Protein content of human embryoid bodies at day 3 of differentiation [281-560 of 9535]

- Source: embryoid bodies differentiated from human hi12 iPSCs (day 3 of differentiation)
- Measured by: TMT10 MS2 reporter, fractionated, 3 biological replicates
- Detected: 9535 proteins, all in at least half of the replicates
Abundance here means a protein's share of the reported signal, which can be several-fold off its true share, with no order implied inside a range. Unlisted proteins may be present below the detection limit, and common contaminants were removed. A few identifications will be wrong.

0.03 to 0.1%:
- ACIN1 – Apoptotic chromatin condensation inducer 1
- ACO2 – Aconitate hydratase, mitochondrial
- ACTC1 – Actin, alpha cardiac muscle 1
- ACTN1 – Alpha-actinin-1
- ADH5 – Alcohol dehydrogenase class-3
- ADNP – Activity-dependent neuroprotector homeobox protein
- AGL – Glycogen debranching enzyme
- AHCTF1 – Protein ELYS
- AKAP9 – A-kinase anchor protein 9
- ALDH18A1 – Delta-1-pyrroline-5-carboxylate synthase
- ALDH7A1 – Alpha-aminoadipic semialdehyde dehydrogenase
- ALDH9A1 – 4-trimethylaminobutyraldehyde dehydrogenase
- ANXA2/ANXA2P2 – Annexin A2
- ANXA6 – Annexin A6
- AP1B1 – AP-1 complex subunit beta-1
- APOE – Apolipoprotein E
- ARFGEF1 – Brefeldin A-inhibited guanine nucleotide-exchange protein 1
- ARID2 – AT-rich interactive domain-containing protein 2
- ASCC3 – Activating signal cointegrator 1 complex subunit 3
- ATRX – Transcriptional regulator ATRX
- BIRC6 – Dual E2 ubiquitin-conjugating enzyme/E3 ubiquitin-protein ligase BIRC6
- BMS1 – Ribosome biogenesis protein BMS1 homolog
- BOD1L1 – Biorientation of chromosomes in cell division protein 1-like 1
- C1QBP – Complement component 1 Q subcomponent-binding protein, mitochondrial
- CAPN1 – Calpain-1 catalytic subunit
- CAPRIN1 – Caprin-1
- CCAR2 – Cell cycle and apoptosis regulator protein 2
- CDC37 – Hsp90 co-chaperone Cdc37
- CEBPZ – CCAAT/enhancer-binding protein zeta
- CECR2 – Chromatin remodeling regulator CECR2
- CGN – Cingulin
- CGNL1 – Cingulin-like protein 1
- CHD1 – Chromodomain-helicase-DNA-binding protein 1
- CHD8 – Chromodomain-helicase-DNA-binding protein 8
- CIT – Citron Rho-interacting kinase
- CKAP4 – Cytoskeleton-associated protein 4
- CLPX – ATP-dependent clpX-like chaperone, mitochondrial
- CLUH – Clustered mitochondria protein homolog
- COPB2 – Coatomer subunit beta'
- CROCC – Rootletin
- CTPS1 – CTP synthase 1
- CTSD – Cathepsin D
- CUL1 – Cullin-1
- DARS1 – Aspartate--tRNA ligase, cytoplasmic
- DBN1 – Drebrin
- DDX17 – Probable ATP-dependent RNA helicase DDX17
- DDX23 – Probable ATP-dependent RNA helicase DDX23
- DDX24 – ATP-dependent RNA helicase DDX24
- DDX27 – Probable ATP-dependent RNA helicase DDX27
- DDX39B – Spliceosome RNA helicase DDX39B
- DEK – Protein DEK
- DHX29 – ATP-dependent RNA helicase DHX29
- DHX30 – ATP-dependent RNA helicase DHX30
- DIAPH1 – Protein diaphanous homolog 1
- DNAJC7 – DnaJ homolog subfamily C member 7
- DNMT3A – DNA (cytosine-5)-methyltransferase 3A
- DNTTIP2 – Deoxynucleotidyltransferase terminal-interacting protein 2
- EEA1 – Early endosome antigen 1
- EEF1D – Elongation factor 1-delta
- EEF1G – Elongation factor 1-gamma
- EIF2A – Eukaryotic translation initiation factor 2A
- EIF2AK4 – eIF-2-alpha kinase GCN2
- EIF3B – Eukaryotic translation initiation factor 3 subunit B
- EIF3C – Eukaryotic translation initiation factor 3 subunit C
- EIF3E – Eukaryotic translation initiation factor 3 subunit E
- EIF4A3 – Eukaryotic initiation factor 4A-III
- EIF4B – Eukaryotic translation initiation factor 4B
- EIF4G2 – Eukaryotic translation initiation factor 4 gamma 2
- EIF5A/EIF5AL1 – Eukaryotic translation initiation factor 5A-1
- EPB41L2 – Band 4.1-like protein 2
- EPPK1 – Epiplakin
- ERP29 – Endoplasmic reticulum resident protein 29
- EXOSC10 – Exosome complex component 10
- FERMT2 – Fermitin family homolog 2
- GARS1 – Glycine--tRNA ligase
- GEMIN5 – Gem-associated protein 5
- GOLGA4 – Golgin subfamily A member 4
- GPC4 – Glypican-4
- GTF3C1 – General transcription factor 3C polypeptide 1
- GTPBP4 – GTP-binding protein 4
- HCFC1 – Host cell factor 1
- HDAC2 – Histone deacetylase 2
- HECTD1 – E3 ubiquitin-protein ligase HECTD1
- HELLS – Lymphoid-specific helicase
- HERC2 – E3 ubiquitin-protein ligase HERC2
- HK2 – Hexokinase-2
- HMGB1/HMGB1P1 – High mobility group protein B1
- HMGCS1 – Hydroxymethylglutaryl-CoA synthase, cytoplasmic
- HMMR – Hyaluronan mediated motility receptor
- HNRNPA0 – Heterogeneous nuclear ribonucleoprotein A0
- HNRNPD – Heterogeneous nuclear ribonucleoprotein D0
- HNRNPF – Heterogeneous nuclear ribonucleoprotein F
- HNRNPR – Heterogeneous nuclear ribonucleoprotein R
- HSPA1B/HSPA1A – Heat shock 70 kDa protein 1B
- HSPE1-MOB4 – 10 kDa heat shock protein, mitochondrial
- HSPG2 – Basement membrane-specific heparan sulfate proteoglycan core protein
- HSPH1 – Heat shock protein 105 kDa
- HTATSF1 – 17S U2 SnRNP complex component HTATSF1
- IGF2BP3 – Insulin-like growth factor 2 mRNA-binding protein 3
- ILF2 – Interleukin enhancer-binding factor 2
- IMPDH2 – Inosine-5'-monophosphate dehydrogenase 2
- IQGAP2 – Ras GTPase-activating-like protein IQGAP2
- ITGA6 – Integrin alpha-6
- JARID2 – Protein Jumonji
- JMJD1C – Probable JmjC domain-containing histone demethylation protein 2C
- KARS1 – Lysine--tRNA ligase
- KDM1A – Lysine-specific histone demethylase 1A
- KIF11 – Kinesin-like protein KIF11
- KIF1A – Kinesin-like protein KIF1A
- KIF20B – Kinesin-like protein KIF20B
- KIF23 – Kinesin-like protein KIF23
- KIF4A – Chromosome-associated kinesin KIF4A
- KLC1 – Kinesin light chain 1
- KNTC1 – Kinetochore-associated protein 1
- KPNA2 – Importin subunit alpha-1
- KRT19 – Keratin, type I cytoskeletal 19
- LAMA5 – Laminin subunit alpha-5
- LAMC1 – Laminin subunit gamma-1
- LARP1 – La-related protein 1
- LDHA – L-lactate dehydrogenase A chain
- LIG1 – DNA ligase 1
- LIG3 – DNA ligase 3
- LIN28A – Protein lin-28 homolog A
- LMNB2 – Lamin-B2
- LONP1 – Lon protease homolog, mitochondrial
- LRBA – Lipopolysaccharide-responsive and beige-like anchor protein
- LRRC47 – Leucine-rich repeat-containing protein 47
- LUZP1 – Leucine zipper protein 1
- MARS1 – Methionine--tRNA ligase, cytoplasmic
- MDH1 – Malate dehydrogenase, cytoplasmic
- MGA – MAX gene-associated protein
- MIA3 – Transport and Golgi organization protein 1 homolog
- MTA1 – Metastasis associated 1
- MYBBP1A – Myb-binding protein 1A
- MYO1B – Unconventional myosin-Ib
- NAP1L1 – Nucleosome assembly protein 1-like 1
- NCAPD2 – Condensin complex subunit 1
- NCKAP1 – Nck-associated protein 1
- NDC80 – Kinetochore protein NDC80 homolog
- NDUFS1 – NADH-ubiquinone oxidoreductase 75 kDa subunit, mitochondrial
- NIPBL – Nipped-B-like protein
- NLN – Neurolysin, mitochondrial
- NLRP2 – NACHT, LRR and PYD domains-containing protein 2
- NME2/NME2P1 – Nucleoside diphosphate kinase B
- NOLC1 – Nucleolar and coiled-body phosphoprotein 1
- NOMO2 – BOS complex subunit NOMO2
- NOP2 – 28S rRNA (cytosine(4447)-C(5))-methyltransferase
- NPEPPS – Puromycin-sensitive aminopeptidase
- NSUN2 – RNA cytosine C(5)-methyltransferase NSUN2
- NUDC – Nuclear migration protein nudC
- NUP133 – Nuclear pore complex protein Nup133
- NUP153 – Nuclear pore complex protein Nup153
- NUP155 – Nuclear pore complex protein Nup155
- NUP210 – Nuclear pore membrane glycoprotein 210
- NUP214 – Nuclear pore complex protein Nup214
- NUP98 – Nuclear pore complex protein Nup98-Nup96
- OGA – Protein O-GlcNAcase
- OLA1 – Obg-like ATPase 1
- PBRM1 – Protein polybromo-1
- PCM1 – Pericentriolar material 1 protein
- PCNA – Proliferating cell nuclear antigen
- PDS5B – Sister chromatid cohesion protein PDS5 homolog B
- PFKM – ATP-dependent 6-phosphofructokinase, muscle type
- PFKP – ATP-dependent 6-phosphofructokinase, platelet type
- PGD – 6-phosphogluconate dehydrogenase, decarboxylating
- PHB2 – Prohibitin-2
- PHF3 – PHD finger protein 3
- PHIP – PH-interacting protein
- PIK3C2A – Phosphatidylinositol 4-phosphate 3-kinase C2 domain-containing subunit alpha
- PLCG1 – 1-phosphatidylinositol 4,5-bisphosphate phosphodiesterase gamma-1
- PLS3 – Plastin-3
- PNN – Pinin
- PNPT1 – Polyribonucleotide nucleotidyltransferase 1, mitochondrial
- POLR1A – DNA-directed RNA polymerase I subunit RPA1
- POLR2B – DNA-directed RNA polymerase II subunit RPB2
- POR – NADPH--cytochrome P450 reductase
- PPP1R12A – Protein phosphatase 1 regulatory subunit 12A
- PPP2R1A – Serine/threonine-protein phosphatase 2A 65 kDa regulatory subunit A alpha isoform
- PRDX6 – Peroxiredoxin-6
- PRKCSH – Glucosidase 2 subunit beta
- PRMT1 – Protein arginine N-methyltransferase 1
- PRPF6 – Pre-mRNA-processing factor 6
- PSAT1 – Phosphoserine aminotransferase
- PSMC1 – 26S proteasome regulatory subunit 4
- PSMC2 – 26S proteasome regulatory subunit 7
- PSMC3 – 26S proteasome regulatory subunit 6A
- PSMC5 – 26S proteasome regulatory subunit 8
- PSMD11 – 26S proteasome non-ATPase regulatory subunit 11
- PSMD2 – 26S proteasome non-ATPase regulatory subunit 2
- QARS1 – Glutamine--tRNA ligase
- RARS1 – Arginine--tRNA ligase, cytoplasmic
- RBM14 – RNA-binding protein 14
- RBM28 – RNA-binding protein 28
- RBMX – RNA-binding motif protein, X chromosome
- RFC1 – Replication factor C subunit 1
- ROCK1 – Rho-associated protein kinase 1
- RPA1 – Replication protein A 70 kDa DNA-binding subunit
- RPL10A – Large ribosomal subunit protein uL1
- RPL11 – Large ribosomal subunit protein uL5
- RPL17 – Large ribosomal subunit protein uL22
- RPL24 – Large ribosomal subunit protein eL24
- RPL32 – Large ribosomal subunit protein eL32
- RPL34 – Large ribosomal subunit protein eL34
- RPL7A – Large ribosomal subunit protein eL8
- RPL8 – Large ribosomal subunit protein uL2
- RPLP0/RPLP0P6 – Large ribosomal subunit protein uL10
- RPS11 – Small ribosomal subunit protein uS17
- RPS16 – Small ribosomal subunit protein uS9
- RPS18 – Small ribosomal subunit protein uS13
- RPS19 – Small ribosomal subunit protein eS19
- RPS3 – Small ribosomal subunit protein uS3
- RPS5 – Small ribosomal subunit protein uS7
- RPS7 – Small ribosomal subunit protein eS7
- RPSA – Small ribosomal subunit protein uS2
- RRM1 – Ribonucleoside-diphosphate reductase large subunit
- RRP12 – RRP12-like protein
- RRP1B – Ribosomal RNA processing protein 1 homolog B
- RSF1 – Remodeling and spacing factor 1
- RSL1D1 – Ribosomal L1 domain-containing protein 1
- RUVBL1 – RuvB-like 1
- RUVBL2 – RuvB-like 2
- SAE1 – SUMO-activating enzyme subunit 1
- SAFB – Scaffold attachment factor B1
- SART3 – Spliceosome associated factor 3, U4/U6 recycling protein
- SEC23IP – SEC23-interacting protein
- SEPTIN9 – Septin-9
- SERBP1 – SERPINE1 mRNA-binding protein 1
- SF3A1 – Splicing factor 3A subunit 1
- SF3B2 – Splicing factor 3B subunit 2
- SF3B3 – Splicing factor 3B subunit 3
- SLC25A13 – Electrogenic aspartate/glutamate antiporter SLC25A13, mitochondrial
- SLTM – SAFB-like transcription modulator
- SORL1 – Sortilin-related receptor
- SRP72 – Signal recognition particle subunit SRP72
- SRRT – Serrate RNA effector molecule homolog
- SRSF3 – Serine/arginine-rich splicing factor 3
- SSRP1 – FACT complex subunit SSRP1
- ST13/ST13P5/ST13P4 – Hsc70-interacting protein
- SUPT5H – Transcription elongation factor SPT5
- SUPT6H – Transcription elongation factor SPT6
- TALDO1 – Transaldolase
- TCERG1 – Transcription elongation regulator 1
- TFRC – Transferrin receptor protein 1
- THOC2 – THO complex subunit 2
- TJP1 – Zona occludens protein 1
- TJP2 – Tight junction protein 2
- TLN2 – Talin-2
- TMPO – Lamina-associated polypeptide 2, isoform alpha
- TNKS1BP1 – 182 kDa tankyrase-1-binding protein
- TNPO1 – Transportin-1
- TOMM70 – Mitochondrial import receptor subunit TOM70
- TP53BP1 – TP53-binding protein 1
- TPP2 – Tripeptidyl-peptidase 2
- TRIM71 – E3 ubiquitin-protein ligase TRIM71
- TRMT10C – tRNA methyltransferase 10 homolog C
- TRRAP – Transformation/transcription domain-associated protein
- TUBB4B – Tubulin beta-4B chain
- UBA2 – SUMO-activating enzyme subunit 2
- UBAP2L – Ubiquitin-associated protein 2-like
- UBE2O – (E3-independent) E2 ubiquitin-conjugating enzyme
- UBR5 – E3 ubiquitin-protein ligase UBR5
- UGGT1 – UDP-glucose:glycoprotein glucosyltransferase 1
- UPF1 – Regulator of nonsense transcripts 1
- USO1 – General vesicular transport factor p115
- USP5 – Ubiquitin carboxyl-terminal hydrolase 5
- USP7 – Ubiquitin carboxyl-terminal hydrolase 7
- UTP6 – U3 small nucleolar RNA-associated protein 6 homolog
- VCAN – Versican core protein
- WDR1 – WD repeat-containing protein 1
- WDR36 – WD repeat-containing protein 36
- XPO5 – Exportin-5
- XRN2 – 5'-3' exoribonuclease 2
- YBX1 – Y-box-binding protein 1
- YLPM1 – YLP motif-containing protein 1
- YWHAH – 14-3-3 protein eta
- YWHAQ – 14-3-3 protein theta
- ZFR – Zinc finger RNA-binding protein
- ZMYM4 – Zinc finger MYM-type protein 4
- ZMYND8 – MYND-type zinc finger-containing chromatin reader ZMYND8
- ZNF532 – Zinc finger protein 532